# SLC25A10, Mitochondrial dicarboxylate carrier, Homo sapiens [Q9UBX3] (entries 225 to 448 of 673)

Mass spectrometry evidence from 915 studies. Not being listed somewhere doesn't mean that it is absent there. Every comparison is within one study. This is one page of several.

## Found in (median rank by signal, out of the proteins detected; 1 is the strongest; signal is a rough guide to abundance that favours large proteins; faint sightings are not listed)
VL-17A cells: no. 2000 of 6100 (1 study)
MCF10A cells: no. 2000 of 6300 (7 studies, 1600 to 2600)
THP-1 macrophages: no. 1800 of 4800 (7 studies, 1000 to 2800)
colorectal tumor: no. 1800 of 5100 (4 studies, 1600 to 2200)
AML blasts: no. 2000 of 5800 (2 studies, 1600 to 2300)
HEK293T cells: no. 1900 of 5600 (33 studies, middle half 1300 to 2400)
MDA-MB-231 cells: no. 1800 of 4600 (26 studies, middle half 1100 to 2200)
U251 cells: no. 2000 of 5700 (2 studies, 1600 to 2400)
1321N1 cells: no. 2700 of 11000 (1 study)
HL-60 cells: no. 1900 of 5400 (5 studies, 290 to 3400)
MAST109 cells: no. 2400 of 8700 (1 study)
induced hepatocytes: no. 2000 of 5900 (1 study)
monocytes: no. 1400 of 2800 (1 study)
GP2d cells: no. 2100 of 6200 (1 study)
A549-ACE2 cells: no. 2000 of 5400 (2 studies, 1900 to 2000)
DU145 cells: no. 2100 of 6200 (2 studies, 1500 to 2700)
thyroid gland: no. 1700 of 4000 (1 study)
Panc 10.05 cells: no. 2000 of 5500 (1 study)
bone marrow stromal stem cells: no. 1600 of 3700 (1 study)
Mast97 cells: no. 2500 of 8700 (1 study)
Huh7 cells (Homo sapiens with SARS coronavirus): no. 2200 of 6500 (1 study)
MDA-MB-435 cells: no. 1200 of 2000 (1 study)
mobilized peripheral blood CD34+ cells: no. 2500 of 8300 (1 study)
OCI-AML2 cells: no. 1800 of 4400 (1 study)
SK-N-BE(2)-C cells: no. 1900 of 4700 (1 study)
COR-L24 cells: no. 2500 of 8500 (1 study)
lung endothelial cells: no. 2500 of 8500 (1 study)
induced neurons: no. 2200 of 6700 (4 studies, 1300 to 3200)
kidney endothelial cells: no. 2500 of 8500 (1 study)
A549-ACE2 cells (Homo sapiens with Severe acute respiratory syndrome coronavirus 2): no. 2000 of 5400 (2 studies, 1900 to 2100)
HPAC cells: no. 2100 of 6100 (1 study)
trophoblast stem cells: no. 2000 of 5200 (2 studies, 1100 to 2900)
retinal pigment epithelium: no. 2300 of 7100 (1 study)
A549-ACE2 cells (Homo sapiens with Severe acute respiratory syndrome-related coronavirus): no. 2100 of 5700 (1 study)
3D bone model: no. 1600 of 3300 (1 study)
diffuse intrinsic pontine glioma cells: no. 1400 of 2600 (1 study)
SK-MEL-147 cells: no. 2500 of 8000 (1 study)
limbal epithelial stem cells: no. 1800 of 4100 (1 study)
AMO-1 cells: no. 2000 of 5300 (1 study)
MIA PaCa-2 cells: no. 2200 of 6100 (8 studies, middle half 1600 to 2500)
HMy2.C1R cells: no. 2400 of 7700 (1 study)
HSC-6 cells: no. 1600 of 3200 (1 study)
brain endothelial cells: no. 2600 of 8500 (1 study)
CD8+ CAR-T cells: no. 2200 of 6400 (1 study)
LPS141 cells: no. 2300 of 6600 (1 study)
CD4+ T cells: no. 2500 of 7700 (2 studies, 870 to 4100)
U937 cells: no. 2100 of 5700 (4 studies, 1500 to 3000)
pancreatic islets: no. 2100 of 5800 (2 studies, 1600 to 2700)
UM-UC-3 cells: no. 1800 of 4100 (2 studies, 1300 to 2300)
BLM cells: no. 2500 of 7700 (1 study)
amniotic fluid cells: no. 1500 of 2700 (1 study)
pancreatic tumor epithelium: no. 1600 of 3200 (1 study)
THP-1 macrophages (Homo sapiens with Vaccinia virus): no. 2400 of 7200 (1 study)
HUVEC: no. 2400 of 7300 (4 studies, 1200 to 2700)
lung tumor: no. 2000 of 4700 (3 studies, 1600 to 3200)
MOLT-16 cells: no. 1700 of 3400 (1 study)
iPSC-derived midbrain dopaminergic neurons: no. 2400 of 6800 (2 studies, 1800 to 2900)
AML cells: no. 2200 of 6000 (3 studies, 2200 to 2900)
exocrine pancreas parenchyma: no. 2200 of 5900 (1 study)
SNU-387 cells: no. 2300 of 6300 (2 studies, 2000 to 2600)
Hs 578T cells: no. 2200 of 5800 (1 study)
esophagus: no. 2000 of 4600 (4 studies, 1200 to 2400)
hCMEC/D3 cells: no. 2100 of 5500 (2 studies, 700 to 3600)
cardiac endothelial cells: no. 2700 of 8400 (1 study)
KM12 cells: no. 2100 of 5500 (2 studies, 1500 to 2800)
nasal mucosa: no. 1800 of 4000 (1 study)
MOLT-4 cells: no. 2200 of 5600 (2 studies, 2000 to 2400)
LM3 cells: no. 2100 of 5300 (1 study)
T-ALL cells: no. 2000 of 4800 (2 studies, 1100 to 2900)
ARPE-19 cells: no. 2400 of 6600 (2 studies, 2000 to 2700)
blood neutrophils: no. 1800 of 3800 (7 studies, 110 to 2500)
synovial fibroblasts: no. 2300 of 6000 (1 study)
SK-MEL-28 cells: no. 2500 of 7000 (2 studies, 2000 to 2900)
SNU-423 cells: no. 2400 of 6600 (1 study)
myocardium: no. 2300 of 6000 (1 study)
H1299 cells: no. 2600 of 7500 (2 studies, 1900 to 3300)
bone marrow mesenchymal stromal cells: no. 2300 of 5800 (1 study)
exocrine pancreas: no. 2400 of 6700 (1 study)
N/TERT keratinocytes: no. 2000 of 4700 (1 study)
OVCAR-8 cells: no. 2400 of 6300 (2 studies, 1700 to 3100)
LGG275 astrocytoma cells: no. 2200 of 5300 (1 study)
HEK293A cells: no. 2000 of 4400 (1 study)
iPSC-derived microglia: no. 2400 of 6500 (3 studies, 2000 to 2800)
aortic endothelial cells: no. 2800 of 8600 (1 study)
HPNE cells: no. 2100 of 4900 (1 study)
hippocampus: no. 2200 of 5300 (1 study)
MDA-MB-468 cells: no. 2400 of 6200 (4 studies, 2200 to 2600)
HEL cells: no. 2200 of 5500 (1 study)
CCRF-CEM cells: no. 1800 of 3600 (1 study)
SK-BR-3 cells: no. 2300 of 5600 (3 studies, 970 to 2400)
CD4+ CAR-T cells: no. 2200 of 5100 (1 study)
neural progenitor cells: no. 2600 of 7300 (3 studies, 2200 to 2600)
NCI-H1975 cells: no. 2300 of 5500 (2 studies, 1900 to 2600)
MM.1S cells: no. 2200 of 5400 (4 studies, 1300 to 3100)
SUM159PT cells: no. 2300 of 5600 (3 studies, 2100 to 3500)
pericytes: no. 2500 of 6500 (1 study)
PEER cells: no. 1800 of 3400 (1 study)
HT-1080 cells: no. 2200 of 5000 (5 studies, 1100 to 2600)
OECM-1 cells: no. 2500 of 6700 (1 study)
KARPAS-45 cells: no. 1800 of 3400 (1 study)
AsPC-1 cells: no. 2500 of 6700 (1 study)
skin tumor: no. 2500 of 6500 (1 study)
monocytes (Homo sapiens with Zika virus): no. 1700 of 2800 (1 study)
SUIT-2 cells: no. 1400 of 2100 (1 study)
A673 cells: no. 2400 of 5900 (2 studies, 1600 to 3200)
T cells: no. 2100 of 4400 (3 studies, 1600 to 2600)
BT-549 cells: no. 2600 of 7000 (3 studies, 2300 to 3100)
right atrial appendage: no. 2000 of 3900 (1 study)
A-498 cells: no. 2300 of 5300 (2 studies, 2200 to 2500)
1BR3-hTERT cells: no. 2700 of 7400 (1 study)
colon cancer cells: no. 2500 of 6100 (1 study)
ovarian clear cell carcinoma cells: no. 2500 of 6100 (1 study)
thyroid: no. 1500 of 2200 (1 study)
brainstem: no. 2000 of 4000 (1 study)
right ventricle myocardium: no. 1700 of 2600 (1 study)
pancreatic cancer cells: no. 2600 of 6300 (3 studies, 520 to 2900)
right atrium: no. 2300 of 5200 (1 study)
leukemic stem/progenitor cells: no. 2900 of 7800 (1 study)
A549 cells (Homo sapiens with Simian adenovirus Y25 with Severe acute respiratory syndrome coronavirus 2): no. 2600 of 6400 (1 study)
heart: no. 2100 of 4300 (2 studies, 1500 to 2700)
triple-negative breast cancer cells: no. 1500 of 2300 (1 study)
blood outgrowth endothelial cells: no. 3000 of 8300 (1 study)
SW480 and SW620 cells: no. 2000 of 3700 (1 study)
PeTa cells: no. 2000 of 3700 (1 study)
pelvis: no. 2400 of 5400 (1 study)
craniopharyngioma: no. 2000 of 3600 (1 study)
skin: no. 2400 of 5200 (3 studies, 2000 to 3600)
neuroepithelial stem cells: no. 1900 of 3200 (1 study)
ABC-1 cells: no. 1900 of 3300 (1 study)
pancreatic stroma: no. 2400 of 5300 (1 study)
keratinocytes: no. 2100 of 4200 (4 studies, 1700 to 2900)
CD34+ bone marrow cells: no. 2100 of 4100 (1 study)
induced pluripotent stem cells: no. 2900 of 7700 (9 studies, middle half 2500 to 3700)
left ventricle myocardium: no. 1700 of 2700 (2 studies, 1500 to 2000)
BxPC-3 cells: no. 1900 of 3400 (2 studies)
kidney tubular epithelial cells: no. 3200 of 9200 (1 study)
blood platelets: no. 2100 of 4100 (1 study)
liver endothelial cells: no. 3100 of 8400 (1 study)
SCC-25 cells: no. 1900 of 3300 (1 study)
honeycomb cyst airway: no. 2000 of 3500 (1 study)
U1 cells (Homo sapiens with Human immunodeficiency virus 1): no. 2700 of 6400 (1 study)
HaCaT cells (Homo sapiens with Human alphaherpesvirus 1): no. 2600 of 5800 (1 study)
Caki-2 cells: no. 2000 of 3300 (1 study)
skin fibroblasts: no. 2600 of 5700 (3 studies, 2100 to 5700)
WM239A cells: no. 2900 of 7200 (1 study)
Burkitt lymphoma tumor: no. 2400 of 4900 (1 study)
pelvis bone marrow: no. 2500 of 5500 (1 study)
left ventricle: no. 2700 of 6200 (3 studies, 2200 to 3500)
temporal cortex: no. 2400 of 4800 (2 studies, 2300 to 2400)
H1944 cells: no. 1800 of 2700 (1 study)
transplanted colon organoids: no. 2400 of 4700 (1 study)
bronchial epithelial cells (Homo sapiens with Severe acute respiratory syndrome-related coronavirus): no. 2600 of 5400 (1 study)
ileum: no. 2100 of 3500 (1 study)
TEX cells: no. 2800 of 6800 (1 study)
SK-HEP-1 cells: no. 2100 of 3600 (1 study)
HK-2 cells: no. 2400 of 4600 (2 studies, 2100 to 2600)
bronchial epithelial cells (Homo sapiens with Severe acute respiratory syndrome coronavirus 2): no. 2500 of 5400 (1 study)
iPSC-derived neurons: no. 2900 of 6800 (4 studies, 1800 to 3600)
ACHN cells: no. 2000 of 3400 (1 study)
RCC4 cells: no. 2800 of 6300 (1 study)
DAOY cells: no. 2700 of 5900 (2 studies, 2500 to 2900)
urinary bladder: no. 1900 of 3100 (2 studies, 1100 to 2800)
cancer-associated fibroblasts: no. 2900 of 6700 (2 studies, 2100 to 3600)
ALL-SIL cells: no. 2000 of 3300 (1 study)
olfactory mucosa: no. 2000 of 3300 (1 study)
143B cells: no. 2400 of 4500 (1 study)
MEL202 R625G-DEG cells: no. 3100 of 7900 (1 study)
MFM223 and MDA-MB-231 cells: no. 3000 of 6900 (1 study)
double-positive cells: no. 2700 of 5800 (1 study)
Ramos cells: no. 2900 of 6600 (1 study)
SK-N-BE(2) cells: no. 3100 of 7600 (1 study)
Kasumi-1 cells: no. 2400 of 4500 (1 study)
SF188 cells: no. 1900 of 2800 (1 study)
THP-1 cells (Homo sapiens with Mycobacterium marinum): no. 2000 of 3100 (1 study)
lung adenocarcinoma cells: no. 3000 of 7100 (2 studies, 1300 to 4700)
embryonic stem cells: no. 3300 of 8300 (2 studies, 2900 to 3600)
differentiated neurons: no. 2000 of 3200 (1 study)
neurons: no. 2700 of 5800 (1 study)
brain microvascular endothelial cells: no. 2500 of 4900 (3 studies, 2500 to 4500)
DKFZ-BT66 cells: no. 2700 of 5700 (1 study)
RERF-LC-KJ cells: no. 2100 of 3300 (1 study)
SCC13 cells: no. 2400 of 4400 (1 study)
pericytes (Homo sapiens with Human immunodeficiency virus 1 with Severe acute respiratory syndrome coronavirus 2): no. 2900 of 6500 (1 study)
endothelial colony forming cells: no. 3300 of 8300 (1 study)
iPSC-derived neural cells: no. 3300 of 8300 (1 study)
coronary artery endothelial cells: no. 2300 of 3900 (2 studies, 1700 to 2900)
MDA-MB-231-LM2 cells: no. 2800 of 5600 (1 study)
hTERT RPE-1 cells: no. 3300 of 7800 (2 studies, 3000 to 3500)
iPSC-derived astrocytes: no. 3100 of 6800 (4 studies, 2100 to 4600)
WPMY-1 cells: no. 2100 of 3100 (1 study)
SaOS-2 cells: no. 3100 of 7000 (1 study)
HFF-1 cells: no. 2700 of 5400 (3 studies, 2500 to 2800)
cerebral cortex: no. 2800 of 5600 (3 studies, 2600 to 3800)
parietal cortex: no. 2300 of 3700 (1 study)
U-87 MG cells: no. 2800 of 5700 (2 studies, 1800 to 3900)
MO3.13 cells: no. 2100 of 3200 (1 study)
perirhinal cortex: no. 2600 of 4900 (1 study)
pericytes (Homo sapiens with Severe acute respiratory syndrome coronavirus 2): no. 3000 of 6500 (1 study)
HFF-1 cells (Homo sapiens with Human betaherpesvirus 5): no. 2700 of 5100 (1 study)
head and neck squamous cell carcinoma tumor: no. 3600 of 9200 (1 study)
NCI-H1650 cells: no. 2200 of 3300 (1 study)
glioblastoma cells: no. 3000 of 6400 (5 studies, 250 to 4300)
P12-ICHIKAWA cells: no. 2200 of 3300 (1 study)
dermal microvascular endothelial cells: no. 3100 of 6500 (1 study)
Caki-1 cells: no. 2200 of 3400 (1 study)
skeletal muscle myotubes: no. 2300 of 3600 (1 study)
microglia: no. 3200 of 7200 (1 study)
dermal fibroblasts: no. 3100 of 6400 (3 studies, 2500 to 4600)
entorhinal cortex: no. 2700 of 4800 (1 study)
HFF cells infected with parasites (Toxoplasma gondii with Homo sapiens): no. 2500 of 4000 (1 study)
iPSC-derived cortical neurons: no. 2700 of 4600 (1 study)
myotubes: no. 2700 of 4800 (1 study)
paraganglioma: no. 2300 of 3500 (1 study)
HSB-2 cells: no. 2300 of 3300 (1 study)
occipital cortex: no. 2400 of 3800 (1 study)
neural stem cells: no. 3600 of 8400 (2 studies, 3600 to 3700)
neuroblastoma cells: no. 2400 of 3800 (1 study)
prefrontal cortex: no. 3700 of 8500 (1 study)
pluripotent stem cells: no. 3000 of 5600 (1 study)
white matter: no. 2400 of 3600 (1 study)
cultured cancer cells: no. 3700 of 8300 (1 study)
iPSC-derived cardiomyocytes: no. 3300 of 6400 (4 studies, 1900 to 4400)
breast: no. 3200 of 5900 (3 studies, 1500 to 4500)
LS1034 cells: no. 3700 of 7900 (1 study)